## IRX4 – Iroquois-class homeodomain protein IRX-4 in Homo sapiens

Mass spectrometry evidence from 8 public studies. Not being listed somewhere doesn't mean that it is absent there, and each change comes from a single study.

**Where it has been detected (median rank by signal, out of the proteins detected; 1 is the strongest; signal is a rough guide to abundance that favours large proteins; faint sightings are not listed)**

- skin tumor — #2700 of 6500 (1 study)
- cardiac organoids — #3500 of 6600 (1 study)
- MD55A3 cells — #4200 of 7700 (1 study)

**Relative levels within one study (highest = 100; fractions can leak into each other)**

- HCC1569 cells 100, LCC2 cells 67, BT-549 cells 36, HCC1954 cells 35, down to HCC1187 cells 19

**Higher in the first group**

- passage 0 vs day 17 of differentiation [human induced pluripotent stem cells differentiated into keratinocytes in culture]: quantified only in Passage 0 (n=5)

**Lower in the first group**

- day 7 of neuronal induction vs undifferentiated iPSCs [human iPSC-derived cells carrying doxycycline-inducible NGN2, cultured feeder-free]: quantified only in iPSC (n=3)
- day 14 of neuronal induction vs undifferentiated iPSCs [human iPSC-derived cells carrying doxycycline-inducible NGN2, cultured feeder-free]: quantified only in iPSC (n=3)

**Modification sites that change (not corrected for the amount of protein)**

- K250 acetylation (P78413): catalytically inactive HDAC2 transgene vs wild type [human HAP1 cells]: 2.2-fold lower (n=3)
- S430 phosphorylation (P78413): 10% serum (10 min) vs untreated [human HaCaT cells]: 3.3-fold lower (n=4)
- S473 phosphorylation (P78413): 10% serum (10 min) vs untreated [human HaCaT cells]: 140-fold higher (n=4)